# pdp – Pyrimidine-nucleoside phosphorylase in Staphylococcus aureus

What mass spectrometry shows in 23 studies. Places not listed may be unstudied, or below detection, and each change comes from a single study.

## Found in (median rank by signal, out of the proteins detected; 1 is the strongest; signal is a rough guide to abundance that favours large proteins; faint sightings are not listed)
- cultured cells [#180 of 1300 (20 studies, middle half 89 to 270)]

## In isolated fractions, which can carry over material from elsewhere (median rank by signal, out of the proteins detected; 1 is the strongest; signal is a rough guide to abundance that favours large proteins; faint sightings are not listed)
- cultured cells, cell surface [#35 of 750 (1 study)]

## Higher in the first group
- Staphylococcus aureus USA300 JE2 transposon mutants grown overnight in Todd Hewitt broth; Stk1 (pknB) disruption vs control sdrE disruption: 1.8-fold (n=4)
- Staphylococcus aureus USA300 JE2 strains grown in Mueller-Hinton broth; monensin-resistant mutant 1 vs susceptible parent strain: 1.5-fold (n=2)
- Staphylococcus aureus USA300 JE2 strains grown in Mueller-Hinton broth; monensin-resistant mutant 2 vs susceptible parent strain: 2.3-fold (n=2)
- Staphylococcus aureus USA300 JE2 strains grown in Mueller-Hinton broth; monensin-resistant mutant 3 vs susceptible parent strain: 2.3-fold (n=2)
- Staphylococcus aureus USA300 JE2 strains grown in Mueller-Hinton broth; monensin-resistant mutant 4 vs susceptible parent strain: 1.8-fold (n=2)
- Staphylococcus aureus NCTC 8325 cultures in exponential growth phase; 0.39 µM I16 vs DMSO, exponential phase: 1.8-fold (n=3)
- Staphylococcus aureus NCTC 8325 cultures in exponential growth phase; 3.13 µM I16 vs DMSO, exponential phase: 2.3-fold (n=3)
- Staphylococcus aureus NCTC 8325 cultures in stationary growth phase; 3.13 µM I16 vs DMSO, stationary phase: 2.4-fold (n=3)
- cells of Staphylococcus aureus USA300 LAC grown in TSB; 6 h vs 3 h of growth: 3.2-fold (n=4)
- cells of Staphylococcus aureus USA300 LAC grown in TSB; 16 h vs 3 h of growth: 6.7-fold (n=4)
- secreted proteins from Staphylococcus aureus USA300 LAC cultures grown in TSB; 16 h vs 3 h of growth: 2.7-fold (n=4)
- Staphylococcus aureus JE2 (MRSA) cultures grown on agar; growth on bovine serum vs growth on BHI: 1.9-fold (n=5)

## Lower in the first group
- S. aureus Newman cultured in TSB; crizotinib (0.5x MIC, 1 h) vs untreated: 1.8-fold (n=3)
- S. aureus Newman cultured in TSB; crizotinib (0.5x MIC, 2 h) vs untreated: 3.8-fold (n=3)
- Staphylococcus aureus USA300 LAC wild-type cells grown in TSB; 500 µM 2,2-dipyridyl (6 h) vs untreated: 2.4-fold (n=3)
- secreted proteins from Staphylococcus aureus USA300 LAC cultures grown in TSB; 6 h vs 3 h of growth: 2.2-fold (n=4)
- Staphylococcus aureus USA300 JE2 cultures in BHI broth; cefazolin (16 µg/mL) vs untreated: 2.1-fold (n=3)
- Staphylococcus aureus JE2 (MRSA) cultures grown on agar; growth in milk vs growth on bovine serum: 1.8-fold (n=5)

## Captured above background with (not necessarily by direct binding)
- probe-labelled proteins enriched from live Staphylococcus aureus USA300 TnpdxS cells; PL10 probe enrichment vs DMSO: 2.2-fold (n=3)